## Lipid changes in human MDA-MB-468 breast cancer cells after 24 h in homocysteine medium (negative-ion LC-MS)

When methionine is replaced by homocysteine, methionine-dependent cancer cells such as MDA-MB-468 stop proliferating because the remethylation pathway cannot supply enough S-adenosylmethionine. Cells were switched from 100 µM methionine medium to 370 µM homocysteine medium for 24 hours and compared with cells harvested in methionine medium at the start. Lipids were measured by reversed-phase LC-QTOF mass spectrometry in negative ion mode.

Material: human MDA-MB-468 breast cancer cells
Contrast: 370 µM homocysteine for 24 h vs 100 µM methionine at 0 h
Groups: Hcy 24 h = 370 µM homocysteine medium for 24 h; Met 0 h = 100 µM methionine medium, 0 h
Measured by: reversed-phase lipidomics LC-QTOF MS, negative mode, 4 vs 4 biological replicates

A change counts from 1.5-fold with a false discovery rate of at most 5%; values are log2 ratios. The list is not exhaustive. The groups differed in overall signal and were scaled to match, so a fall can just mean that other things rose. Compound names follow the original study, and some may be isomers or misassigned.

Of 113 compounds tested, 10 were higher and 17 lower in “Hcy 24 h” than in “Met 0 h”.

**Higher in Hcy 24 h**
Cer 36:1;O2 [+1.7, 4/4 agree, q=3e-11]
Cer 38:1;O2 [+1.5, 4/4 agree, q=5e-11]
GlcCer 34:1;O2 [+1.2, 4/4 agree, q=4e-06]
Cer 40:1;O2 [+1.0, 4/4 agree, q=2e-08]
Cer 34:1;O2 [+0.9, 4/4 agree, q=6e-09]
GlcCer 38:1;O2 [+0.9, 4/4 agree, q=4e-07]
PC P-40:4 [+0.8, 4/4 agree, q=3e-07]
Cer 32:1;O2 [+0.7, 4/4 agree, q=1e-07]
Cer 39:1;O2 [+0.7, 4/4 agree, q=1e-05]
PC 37:4 [+0.7, 4/4 agree, q=2e-07]

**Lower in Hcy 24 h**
PG 34:2 [-2.5, 4/4 agree, q=2e-10]
PI 34:2 [-1.6, 4/4 agree, q=5e-11]
PG 34:1 [-1.6, 4/4 agree, q=4e-10]
PC 33:2 [-1.1, 4/4 agree, q=8e-09]
PI 32:1 [-1.0, 4/4 agree, q=4e-08]
PI 36:2 [-1.0, 4/4 agree, q=7e-09]
PG 40:7 [-0.9, 4/4 agree, q=7e-06]
PE 34:2 [-0.8, 4/4 agree, q=3e-08]
PC 38:5 [-0.8, 4/4 agree, q=6e-08]
PE 36:4 [-0.8, 4/4 agree, q=5e-08]
PC 36:5 [-0.7, 4/4 agree, q=0.0003]
PI 38:5 [-0.7, 4/4 agree, q=1e-07]
PG 36:3 [-0.7, 4/4 agree, q=2e-06]
PC 34:2 [-0.6, 4/4 agree, q=8e-08]
PG 18:0_18:1 [-0.6, 4/4 agree, q=1e-05]
PC 40:5 [-0.6, 4/4 agree, q=4e-07]
PI 38:6 [-0.6, 4/4 agree, q=1e-05]

Ceramides and glucosylceramides dominate the increases. The decreases are led by phosphatidylglycerols and phosphatidylinositols, with PG 34:2 falling most, alongside several polyunsaturated PC and PE species. Because the comparison is with time-zero cells, growth arrest, cell density and medium exchange may contribute alongside homocysteine itself.